# Homo sapiens Ubiquitin carboxyl-terminal hydrolase 8 (USP8) (entries 1 to 213 of 640)

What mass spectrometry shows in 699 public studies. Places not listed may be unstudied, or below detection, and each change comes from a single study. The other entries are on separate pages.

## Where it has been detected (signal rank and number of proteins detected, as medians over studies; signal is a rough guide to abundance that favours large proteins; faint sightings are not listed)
testis | no. 540 of 5700 (1 study)
A549 cells (Homo sapiens with Simian adenovirus Y25 with Severe acute respiratory syndrome coronavirus 2) | no. 790 of 6400 (1 study)
foreskin fibroblasts | no. 950 of 7200 (1 study)
HaCaT cells (Homo sapiens with Human alphaherpesvirus 1) | no. 870 of 5800 (1 study)
mammary epithelial and breast cancer cell lines | no. 770 of 4300 (1 study)
HFFF-TERT fibroblasts (Homo sapiens with Human betaherpesvirus 5) | no. 1000 of 7000 (2 studies, 650 to 1400)
MCF7-TR cells | no. 450 of 1300 (1 study)
HFFF2 cells (Homo sapiens with Human betaherpesvirus 5) | no. 1100 of 6800 (1 study)
MCF7 and T47D cells | no. 1100 of 7400 (1 study)
RC-K8 cells | no. 1200 of 7800 (1 study)
LM2 cells | no. 1200 of 7400 (1 study)
fibroblasts (Homo sapiens with human cytomegalovirus) | no. 1200 of 6600 (1 study)
embryoid bodies | no. 1200 of 7200 (1 study)
SK-MEL-28 cells | no. 1500 of 11000 (1 study)
OV81.2 cells | no. 1300 of 7200 (1 study)
A549-hACE2 cells | no. 1300 of 6700 (1 study)
A549-hACE2 cells (Homo sapiens with Severe acute respiratory syndrome coronavirus 2) | no. 1300 of 6700 (1 study)
urothelial cells (Homo sapiens with BK polyomavirus) | no. 1400 of 7500 (1 study)
mesangial cells | no. 1300 of 6800 (1 study)
HFFF-TERT fibroblasts | no. 1400 of 6900 (2 studies, 1000 to 1700)
urothelial cells | no. 1400 of 7500 (1 study)
GP2d cells | no. 1300 of 6200 (1 study)
HFFF2 cells | no. 1400 of 6700 (1 study)
HFFF-TERT fibroblasts (Homo sapiens with Vaccinia virus) | no. 1400 of 6900 (2 studies, 1200 to 1700)
T47D cells | no. 1300 of 5700 (4 studies, 1200 to 2900)
C-33 A cells | no. 640 of 1400 (1 study)
NB1 cells | no. 1600 of 8300 (2 studies, 680 to 2500)
CA1 region of hippocampus | no. 1300 of 5300 (1 study)
kidney tubular epithelial cells | no. 1700 of 9200 (1 study)
U937 cells | no. 1400 of 5800 (5 studies, 930 to 1700)
JJN-3 cells | no. 1600 of 8400 (1 study)
NALM-6 cells | no. 1600 of 8100 (1 study)
iPSC-derived astrocytes (Homo sapiens with JC polyomavirus) | no. 1600 of 7600 (1 study)
NCI-H929 cells | no. 1700 of 8500 (1 study)
renal proximal tubular epithelial cells | no. 1600 of 7500 (1 study)
renal proximal tubular epithelial cells (Homo sapiens with BK polyomavirus) | no. 1600 of 7500 (1 study)
prefrontal cortex | no. 1700 of 8500 (1 study)
BT-549 cells | no. 1600 of 7000 (3 studies, 1500 to 1700)
A-498 cells | no. 1600 of 7400 (1 study)
lung microvascular endothelial cells | no. 1300 of 4600 (1 study)
KM12L4a cells | no. 1400 of 5600 (1 study)
cancer cell lines | no. 1600 of 6900 (2 studies, 1600 to 1700)
VL-17A cells | no. 1500 of 6100 (1 study)
MCF-7 cells | no. 1300 of 4600 (30 studies, middle half 960 to 1900)
iPSC-derived neural cells | no. 1800 of 8300 (1 study)
MEL202 R625G-DEG cells | no. 1800 of 7900 (1 study)
mesenchymal stem cells | no. 1700 of 6900 (2 studies, 1100 to 2200)
fibroblasts (Homo sapiens with Murine respirovirus) | no. 1700 of 7300 (1 study)
SNU-C5 cells (Homo sapiens with Escherichia coli) | no. 1900 of 9100 (1 study)
OCI-Ly1 cells | no. 1800 of 7900 (1 study)
giant cell tumor of bone cells | no. 1700 of 7000 (1 study)
bone marrow mesenchymal stem cells | no. 1700 of 7100 (1 study)
dermal microvascular endothelial cells | no. 1700 of 6700 (2 studies, 1500 to 1900)
mature monocyte-derived dendritic cells | no. 1300 of 3800 (1 study)
THP-1 macrophages (Homo sapiens with Vaccinia virus) | no. 1800 of 7200 (1 study)
SCC13 cells | no. 1400 of 4400 (1 study)
K029A cells | no. 1700 of 6600 (1 study)
embryonic stem cells | no. 1900 of 8100 (4 studies, 1700 to 3700)
OCI cells | no. 1200 of 2900 (1 study)
SK-BR-3 cells | no. 1600 of 5700 (2 studies, 1300 to 2000)
MRC-5 cells (Homo sapiens with Simian adenovirus Y25 with Severe acute respiratory syndrome coronavirus 2) | no. 1700 of 5900 (1 study)
BT-20 cells | no. 1700 of 6000 (2 studies, 1000 to 2400)
SNU-C5 cells | no. 2000 of 8000 (1 study)
HFFF-TERT fibroblasts (Homo sapiens with human cytomegalovirus) | no. 1700 of 5800 (1 study)
choroid plexus organoids | no. 1800 of 6300 (1 study)
osteoblasts | no. 1900 of 7100 (1 study)
MRC-5 cells | no. 1800 of 5900 (1 study)
differentiated neural progenitor cells | no. 1800 of 5900 (1 study)
MDA-MB-231-LM2 cells | no. 1700 of 5600 (1 study)
skin fibroblasts | no. 1500 of 4100 (3 studies, 1200 to 2300)
osteosarcoma cells | no. 2000 of 7100 (1 study)
monocyte-derived mature dendritic cells (Homo sapiens with Human alphaherpesvirus 2) | no. 1400 of 3900 (1 study)
Ishikawa cells | no. 1900 of 6800 (1 study)
HT-29 cells | no. 2000 of 7500 (5 studies, 660 to 2800)
iPSC-derived retinal pigment epithelium | no. 2000 of 7600 (1 study)
U1 cells (Homo sapiens with Human immunodeficiency virus 1) | no. 1900 of 6400 (1 study)
coronary artery smooth muscle cells | no. 1500 of 4000 (1 study)
lymphoma cell lines | no. 2200 of 9100 (1 study)
A549 cells (Homo sapiens with Influenza B virus) | no. 1700 of 5300 (1 study)
monocyte-derived mature dendritic cells | no. 1500 of 3900 (1 study)
pleura | no. 1800 of 5500 (1 study)
low-grade serous ovarian carcinoma cell lines | no. 1800 of 5500 (1 study)
placenta barrier model | no. 2000 of 7000 (1 study)
mature monocyte-derived dendritic cells (Homo sapiens with human herpesvirus 2) | no. 1500 of 3800 (1 study)
DAOY cells | no. 1800 of 5900 (2 studies, 1600 to 2100)
articular chondrocytes | no. 2000 of 7200 (1 study)
CHP-212 cells | no. 1100 of 1900 (1 study)
1321N1 cells | no. 2500 of 11000 (1 study)
Panc-1 cells | no. 1900 of 6200 (6 studies, 1300 to 3300)
spleen | no. 1400 of 3200 (1 study)
SKOV3-IP1 cells | no. 1900 of 6300 (1 study)
cancer-associated fibroblasts | no. 2000 of 6700 (2 studies, 1500 to 2500)
MNT-1 cells | no. 1900 of 5800 (2 studies, 940 to 2800)
SUM159PT cells | no. 1900 of 5600 (5 studies, 1400 to 3900)
RERF-LC-KJ cells | no. 1400 of 3300 (1 study)
TEX cells | no. 2100 of 6800 (1 study)
MFM223 and MDA-MB-231 cells | no. 2100 of 6900 (1 study)
KBM-7 cells | no. 2200 of 7500 (1 study)
LS180 cells | no. 2600 of 11000 (1 study)
iPSC-derived macrophages | no. 2200 of 7200 (2 studies, 1800 to 2600)
A549 cells | no. 2000 of 6400 (23 studies, middle half 1500 to 2500)
monocyte-derived mature dendritic cells (Homo sapiens with Human alphaherpesvirus 1) | no. 1600 of 3900 (1 study)
esophagus | no. 2000 of 5900 (2 studies, 1700 to 2200)
NIH:OVCAR-3 cells | no. 1800 of 4900 (1 study)
NCI-H1568 cells | no. 2200 of 7200 (1 study)
A549 cells (Homo sapiens with Influenza A virus) | no. 2200 of 7100 (4 studies, 1900 to 2300)
cultured breast cell line | no. 2100 of 6900 (1 study)
HaCaT cells | no. 2200 of 7100 (4 studies, 850 to 2500)
GSC456 glioblastoma stem cells | no. 2200 of 7000 (1 study)
DKFZ-BT40 cells | no. 2000 of 5600 (1 study)
BT-474 cells | no. 2000 of 5800 (4 studies, 1400 to 3000)
low-grade serous ovarian cancer cells | no. 1500 of 3400 (1 study)
DU145 cells | no. 2100 of 6200 (2 studies, 1900 to 2200)
peripheral blood mononuclear cells | no. 2000 of 5900 (3 studies, 1800 to 2300)
A549-ACE2 cells | no. 2000 of 6000 (2 studies, 890 to 3200)
pancreatic tumor | no. 2400 of 8200 (2 studies, 2000 to 2800)
HLE-B3 cells | no. 1800 of 4600 (1 study)
medulloblastoma tumor | no. 2400 of 8300 (1 study)
T-ALL cells | no. 2300 of 7500 (1 study)
LM3 cells | no. 2000 of 5300 (1 study)
VCaP cells | no. 2300 of 7100 (1 study)
trophectoderm-like cells | no. 2500 of 8600 (1 study)
OVCAR-3 cells | no. 2500 of 8700 (2 studies)
lung adenocarcinoma cells | no. 2300 of 7100 (2 studies, 1700 to 2900)
Ewing sarcoma cells | no. 2300 of 7300 (1 study)
THP-1 cells | no. 2100 of 5900 (13 studies, middle half 1800 to 2300)
mature monocyte-derived dendritic cells (Homo sapiens with human herpesvirus 1) | no. 1700 of 3800 (1 study)
Caco-2 cells (Homo sapiens with Severe acute respiratory syndrome coronavirus 2) | no. 2000 of 5200 (3 studies, 1900 to 3100)
prostate cancer cells | no. 2700 of 9600 (1 study)
A549-ACE2 cells (Homo sapiens with Severe acute respiratory syndrome coronavirus 2) | no. 2200 of 6000 (2 studies, 860 to 3500)
Calu-3 cells (Homo sapiens with Severe acute respiratory syndrome coronavirus 2) | no. 2400 of 7400 (4 studies, 1600 to 3200)
Panc 10.05 cells | no. 2100 of 5500 (1 study)
UT-7 cells | no. 2100 of 5900 (1 study)
A673 cells | no. 2200 of 5900 (2 studies, 2100 to 2200)
OV231 cells | no. 2400 of 7200 (1 study)
MOLT-4 cells | no. 2100 of 5600 (2 studies)
SEM cells | no. 2600 of 8100 (1 study)
PANC-1 and stellate cell co-culture | no. 1300 of 2200 (1 study)
MCF10A cells | no. 2400 of 7200 (5 studies, 1500 to 4300)
ML-2 cells | no. 2200 of 5800 (1 study)
ES-2 cells | no. 2000 of 4800 (1 study)
cholangiocytes | no. 2500 of 7500 (1 study)
HPAC cells | no. 2300 of 6100 (1 study)
MOLM-13 cells | no. 2500 of 7600 (2 studies, 2300 to 2800)
HL-60 cells | no. 2200 of 5600 (2 studies, 1400 to 2900)
TIG-3 cells | no. 2400 of 6700 (1 study)
LS1034 cells | no. 2600 of 7900 (1 study)
iPSC-derived microglia | no. 2400 of 6700 (2 studies, 1700 to 3200)
perirhinal cortex | no. 2100 of 4900 (1 study)
pancreatic cancer cells | no. 2500 of 7000 (2 studies, 2400 to 2500)
hTERT RPE-1 cells | no. 2600 of 7800 (2 studies, 1600 to 3600)
medulloblastoma | no. 2600 of 7700 (2 studies, 2400 to 2800)
induced pluripotent stem cells | no. 2600 of 7700 (15 studies, middle half 2200 to 3200)
monocytes | no. 1900 of 3900 (1 study)
AML cells | no. 2300 of 5700 (2 studies, 1900 to 2600)
MM.1S cells | no. 2400 of 6400 (6 studies, 880 to 2900)
A2780 cells | no. 2600 of 7300 (3 studies, 2300 to 3600)
glioblastoma cells | no. 2600 of 7200 (3 studies, 2400 to 3000)
bone marrow plasma cells | no. 2300 of 5900 (1 study)
aortic endothelial cells | no. 2800 of 8600 (1 study)
Mono-Mac-6 cells | no. 2300 of 6000 (1 study)
iPSC-derived astrocytes | no. 2500 of 6900 (2 studies, 1800 to 3200)
PSN1 cells | no. 2900 of 8900 (1 study)
DLD-1 cells | no. 2500 of 6600 (5 studies, 1400 to 3300)
HT-1080 cells | no. 2400 of 6200 (4 studies, 1300 to 2800)
3D bone model | no. 1800 of 3300 (1 study)
THP-1 macrophages | no. 2300 of 5500 (5 studies, 1500 to 2600)
PEO1 cells | no. 2400 of 6300 (1 study)
colon organoids | no. 2200 of 5400 (2 studies, 1500 to 3000)
LPS141 cells | no. 2500 of 6600 (1 study)
colon cancer cells | no. 2400 of 6100 (1 study)
HEL92.1.7 cells | no. 2300 of 5800 (1 study)
UMRC-2 cells | no. 1500 of 2400 (1 study)
brain endothelial cells | no. 2800 of 8500 (1 study)
D283 Med cells | no. 3000 of 9600 (1 study)
HCCLM3 cells | no. 2400 of 5800 (1 study)
RKO cells | no. 2500 of 6500 (6 studies, 1500 to 3200)
HCT116 cells | no. 2500 of 6500 (20 studies, middle half 2100 to 2900)
SNU-423 cells | no. 2500 of 6600 (1 study)
NCI-H660 cells | no. 3000 of 9500 (1 study)
MEG-01 cells | no. 2700 of 7300 (2 studies, 2600 to 2800)
organotypic epidermis | no. 2600 of 6700 (1 study)
MV4-11 cells | no. 2600 of 6700 (5 studies, 1900 to 2600)
aortic smooth muscle cells | no. 2300 of 5300 (1 study)
dorsolateral prefrontal cortex | no. 1700 of 2800 (1 study)
Huh1 cells | no. 2400 of 5900 (2 studies, 2200 to 2600)
WM239A cells | no. 2700 of 7200 (1 study)
HFF-1 cells | no. 2700 of 7200 (2 studies, 2400 to 2900)
glioma stem cells | no. 2900 of 8500 (2 studies, 2600 to 3200)
midbrain organoids | no. 2500 of 6300 (1 study)
COR-L24 cells | no. 2900 of 8500 (1 study)
CD34+ hematopoietic stem/progenitor cells | no. 2700 of 7000 (1 study)
BJ-5ta cells | no. 2600 of 6400 (1 study)
synovial membrane | no. 2700 of 7000 (1 study)
1BR3-hTERT cells | no. 2800 of 7400 (1 study)
MDA-MB-468 cells | no. 2500 of 6200 (4 studies, 1700 to 3200)
HEK293 Flp-In cells | no. 2900 of 8400 (1 study)
mammary xenograft tumor (Homo sapiens with Mus musculus) | no. 2900 of 8100 (1 study)
pancreatic neuroendocrine neoplasm | no. 2700 of 7000 (1 study)
platelets | no. 1900 of 3500 (3 studies, 1900 to 2400)
ARPE-19 cells | no. 2600 of 6600 (2 studies, 2400 to 2900)
liver endothelial cells | no. 3000 of 8400 (1 study)
DKFZ-BT66 cells | no. 2500 of 5700 (1 study)
trophoblast stem cells | no. 2400 of 5200 (2 studies, 2300 to 2400)
tumor | no. 2600 of 6200 (1 study)
Jurkat cells | no. 2700 of 6700 (12 studies, middle half 2200 to 3200)
K562 cells | no. 2600 of 6500 (18 studies, middle half 1700 to 3200)
SK-OV-3 cells | no. 2300 of 4800 (3 studies, 1900 to 2500)
MM6 cells | no. 2500 of 5900 (1 study)
keratinocytes | no. 2200 of 4600 (2 studies, 1400 to 3000)
pancreas | no. 2400 of 5400 (2 studies, 1500 to 3300)
RS4;11 cells | no. 2500 of 5800 (1 study)
SW480 cells | no. 2800 of 7400 (6 studies, 2600 to 4600)